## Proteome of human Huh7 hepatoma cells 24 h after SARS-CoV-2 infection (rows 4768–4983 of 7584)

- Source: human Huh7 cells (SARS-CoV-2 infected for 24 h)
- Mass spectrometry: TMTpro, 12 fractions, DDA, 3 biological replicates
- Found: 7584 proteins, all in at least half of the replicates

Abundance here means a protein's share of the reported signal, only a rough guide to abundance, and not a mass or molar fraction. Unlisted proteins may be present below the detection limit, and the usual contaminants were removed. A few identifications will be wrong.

ESRP2 [Q9H6T0]: 9.9 ppm; DHX35 [Q9H5Z1]: 9.9 ppm; NR3C1 [P04150]: 9.9 ppm; DUSP12 [Q9UNI6]: 9.9 ppm; BLTP2 [Q14667]: 9.9 ppm; LSM5 [Q9Y4Y9]: 9.9 ppm; KIF1A [Q12756]: 9.9 ppm; METTL16 [Q86W50]: 9.9 ppm; GPRASP2 [Q96D09]: 9.9 ppm; GSTCD [Q8NEC7]: 9.9 ppm; TUBGCP4 [Q9UGJ1]: 9.9 ppm; PTGR3 [Q8N4Q0]: 9.9 ppm; ZNF428 [Q96B54]: 9.8 ppm; BCL10 [O95999]: 9.8 ppm.
YOD1 [Q5VVQ6]: 9.8 ppm; TPM2 [P07951]: 9.8 ppm; RABGEF1 [Q9UJ41]: 9.8 ppm; TTC9C [Q8N5M4]: 9.8 ppm; TBC1D24 [Q9ULP9]: 9.8 ppm; GK2 [Q14410]: 9.8 ppm; MAP7D3 [Q8IWC1]: 9.8 ppm; TCEAL4 [Q96EI5]: 9.8 ppm; TMPPE [Q6ZT21]: 9.8 ppm; MTNAP1 [Q9BSJ5]: 9.8 ppm; VEZF1 [Q14119]: 9.8 ppm; RNASEH1 [O60930]: 9.8 ppm; PROC [P04070]: 9.8 ppm; BRMS1L [Q5PSV4]: 9.8 ppm.
ASF1A [Q9Y294]: 9.8 ppm; SDR39U1 [Q9NRG7]: 9.8 ppm; ATG5 [Q9H1Y0]: 9.8 ppm; VRK3 [Q8IV63]: 9.8 ppm; NISCH [Q9Y2I1]: 9.8 ppm; INTS11 [Q5TA45]: 9.7 ppm; RRM2B [Q7LG56]: 9.7 ppm; CBR4 [Q8N4T8]: 9.7 ppm; TTC39C [Q8N584]: 9.7 ppm; CTNNAL1 [Q9UBT7]: 9.7 ppm; MASP1 [P48740]: 9.7 ppm; LETMD1 [Q6P1Q0]: 9.7 ppm; CDS2 [O95674]: 9.7 ppm; FRA10AC1 [Q70Z53]: 9.7 ppm.
SYF2 [O95926]: 9.7 ppm; PHKB [Q93100]: 9.6 ppm; CTNNA2 [P26232]: 9.6 ppm; C15orf39 [Q6ZRI6]: 9.6 ppm; PNKD [Q8N490]: 9.6 ppm; MLYCD [O95822]: 9.6 ppm; RALYL [Q86SE5]: 9.6 ppm; LIMD2 [Q9BT23]: 9.6 ppm; ZNF91 [Q05481]: 9.6 ppm; PALM [O75781]: 9.6 ppm; CLCN3 [P51790]: 9.6 ppm; SENP1 [Q9P0U3]: 9.6 ppm; N4BP1 [O75113]: 9.6 ppm; THADA [Q6YHU6]: 9.6 ppm.
TOP3B [O95985]: 9.6 ppm; DROSHA [Q9NRR4]: 9.6 ppm; WBP4 [O75554]: 9.6 ppm; URI1 [O94763]: 9.5 ppm; KIAA1143 [Q96AT1]: 9.5 ppm; TIMM8B [Q9Y5J9]: 9.5 ppm; SH3GLB2 [Q9NR46]: 9.5 ppm; MRPS21 [P82921]: 9.5 ppm; NBEAL1 [Q6ZS30]: 9.5 ppm; DESI1 [Q6ICB0]: 9.5 ppm; VPS28 [Q9UK41]: 9.5 ppm; ZMYND11 [Q15326]: 9.5 ppm; ZNF574 [Q6ZN55]: 9.5 ppm; TMBIM1 [Q969X1]: 9.5 ppm.
GOLT1B [Q9Y3E0]: 9.5 ppm; LAMB2 [P55268]: 9.5 ppm; SGF29 [Q96ES7]: 9.4 ppm; IRF3 [Q14653]: 9.4 ppm; TFCP2 [Q12800]: 9.4 ppm; RALGAPB [Q86X10]: 9.4 ppm; SLC29A3 [Q9BZD2]: 9.4 ppm; NRCAM [Q92823]: 9.4 ppm; HIKESHI [Q53FT3]: 9.4 ppm; CDCA5 [Q96FF9]: 9.4 ppm; MICU2 [Q8IYU8]: 9.4 ppm; CTDNEP1 [O95476]: 9.4 ppm; AIF1L [Q9BQI0]: 9.4 ppm; HAUS2 [Q9NVX0]: 9.3 ppm.
ANAPC10 [Q9UM13]: 9.3 ppm; SLC25A14 [O95258]: 9.3 ppm; RELN [P78509]: 9.3 ppm; LGR4 [Q9BXB1]: 9.3 ppm; SIL1 [Q9H173]: 9.3 ppm; MRPS14 [O60783]: 9.3 ppm; KATNA1 [O75449]: 9.3 ppm; KIF3A [Q9Y496]: 9.3 ppm; TCF7L2 [Q9NQB0]: 9.3 ppm; RAB12 [Q6IQ22]: 9.3 ppm; CLDN1 [O95832]: 9.2 ppm; OTUD7B [Q6GQQ9]: 9.2 ppm; RANBP10 [Q6VN20]: 9.2 ppm; P2RX4 [Q99571]: 9.2 ppm.
TTC17 [Q96AE7]: 9.2 ppm; PCTP [Q9UKL6]: 9.2 ppm; SHPRH [Q149N8]: 9.2 ppm; DCAF11 [Q8TEB1]: 9.2 ppm; ACBD6 [Q9BR61]: 9.2 ppm; SLIT2 [O94813]: 9.2 ppm; MOCS3 [O95396]: 9.2 ppm; VIPAS39 [Q9H9C1]: 9.2 ppm; ERCC5 [P28715]: 9.2 ppm; ANKZF1 [Q9H8Y5]: 9.2 ppm; RB1CC1 [Q8TDY2]: 9.2 ppm; FOXJ3 [Q9UPW0]: 9.1 ppm; USP28 [Q96RU2]: 9.1 ppm; WDR45 [Q9Y484]: 9.1 ppm.
TPM1 [P09493]: 9.1 ppm; SSBP3 [Q9BWW4]: 9.1 ppm; PLA2G15 [Q8NCC3]: 9.1 ppm; ENO3 [P13929]: 9.1 ppm; HSCB [Q8IWL3]: 9.1 ppm; TYW3 [Q6IPR3]: 9.1 ppm; SLC39A1 [Q9NY26]: 9.1 ppm; SELENOO [Q9BVL4]: 9 ppm; CENPU [Q71F23]: 9 ppm; ZBTB40 [Q9NUA8]: 9 ppm; CARNMT1 [Q8N4J0]: 9 ppm; RTL8C [A6ZKI3]: 9 ppm; RAMAC [Q9BTL3]: 9 ppm; GSE1 [Q14687]: 9 ppm.
DAPK1 [P53355]: 9 ppm; PTGR2 [Q8N8N7]: 9 ppm; EOGT [Q5NDL2]: 9 ppm; ARV1 [Q9H2C2]: 9 ppm; PARP14 [Q460N5]: 8.9 ppm; LRRC8E [Q6NSJ5]: 8.9 ppm; CAND2 [O75155]: 8.9 ppm; TAF7 [Q15545]: 8.9 ppm; AJUBA [Q96IF1]: 8.9 ppm; NEK1 [Q96PY6]: 8.9 ppm; RNF14 [Q9UBS8]: 8.9 ppm; ATP5MJ [P56378]: 8.9 ppm; MELK [Q14680]: 8.9 ppm; DPH1 [Q9BZG8]: 8.9 ppm.
RAB6C [Q9H0N0]: 8.9 ppm; GPN1 [Q9HCN4]: 8.9 ppm; ADNP2 [Q6IQ32]: 8.8 ppm; CARHSP1 [Q9Y2V2]: 8.8 ppm; POLR3F [Q9H1D9]: 8.8 ppm; TRAPPC1 [Q9Y5R8]: 8.8 ppm; LENG8 [Q96PV6]: 8.8 ppm; NAV2 [Q8IVL1]: 8.8 ppm; CREBBP [Q92793]: 8.8 ppm; 3a [P0DTC3] from Severe acute respiratory syndrome coronavirus 2: 8.8 ppm; PHACTR4 [Q8IZ21]: 8.8 ppm; KIF7 [Q2M1P5]: 8.8 ppm; ACP6 [Q9NPH0]: 8.8 ppm; TP53BP2 [Q13625]: 8.8 ppm.
SNUPN [O95149]: 8.8 ppm; AIDA [Q96BJ3]: 8.7 ppm; COX7C [P15954]: 8.7 ppm; ARHGEF11 [O15085]: 8.7 ppm; MANBA [O00462]: 8.7 ppm; AGXT [P21549]: 8.7 ppm; PEDS1 [A5PLL7]: 8.7 ppm; RBMXL1 [Q96E39]: 8.7 ppm; APPL2 [Q8NEU8]: 8.7 ppm; KLHDC4 [Q8TBB5]: 8.7 ppm; DPP8 [Q6V1X1]: 8.7 ppm; GGT7 [Q9UJ14]: 8.7 ppm; TAF1 [P21675]: 8.6 ppm; NOTCH2 [Q04721]: 8.6 ppm.
METTL1 [Q9UBP6]: 8.6 ppm; MRGBP [Q9NV56]: 8.6 ppm; FYTTD1 [Q96QD9]: 8.6 ppm; BRCC3 [P46736]: 8.6 ppm; PHF23 [Q9BUL5]: 8.6 ppm; USP6NL [Q92738]: 8.6 ppm; EXOC6B [Q9Y2D4]: 8.6 ppm; FYCO1 [Q9BQS8]: 8.6 ppm; LMCD1 [Q9NZU5]: 8.6 ppm; BRAP [Q7Z569]: 8.6 ppm; RWDD1 [Q9H446]: 8.6 ppm; TRAPPC12 [Q8WVT3]: 8.6 ppm; ABCC5 [O15440]: 8.6 ppm; HSF1 [Q00613]: 8.6 ppm.
TRIOBP [Q9H2D6]: 8.6 ppm; DCTN3 [O75935]: 8.6 ppm; TOR3A [Q9H497]: 8.5 ppm; ALAS1 [P13196]: 8.5 ppm; C5orf22 [Q49AR2]: 8.5 ppm; GSTM1 [P09488]: 8.5 ppm; FOXC1 [Q12948]: 8.5 ppm; PDK1 [Q15118]: 8.5 ppm; FBLN1 [P23142]: 8.5 ppm; RPP14 [O95059]: 8.5 ppm; MAX [P61244]: 8.5 ppm; PCBP3 [P57721]: 8.5 ppm; OTUD6B [Q8N6M0]: 8.5 ppm; IKBKB [O14920]: 8.5 ppm.
PLEKHG3 [A1L390]: 8.5 ppm; PARG [Q86W56]: 8.5 ppm; MAPKAPK2 [P49137]: 8.5 ppm; MTMR14 [Q8NCE2]: 8.4 ppm; GTSF1 [Q8WW33]: 8.4 ppm; SUV39H1 [O43463]: 8.4 ppm; PAFAH2 [Q99487]: 8.4 ppm; NCOA2 [Q15596]: 8.4 ppm; WWOX [Q9NZC7]: 8.4 ppm; CLN6 [Q9NWW5]: 8.4 ppm; DYRK1A [Q13627]: 8.4 ppm; SH3D19 [Q5HYK7]: 8.4 ppm; PWWP3A [Q2TAK8]: 8.4 ppm; CXXC1 [Q9P0U4]: 8.4 ppm.
PEAK1 [Q9H792]: 8.4 ppm; EIF2AK3 [Q9NZJ5]: 8.4 ppm; TAP2 [Q03519]: 8.4 ppm; BAG5 [Q9UL15]: 8.4 ppm; RGS10 [O43665]: 8.4 ppm; CDR2 [Q01850]: 8.4 ppm.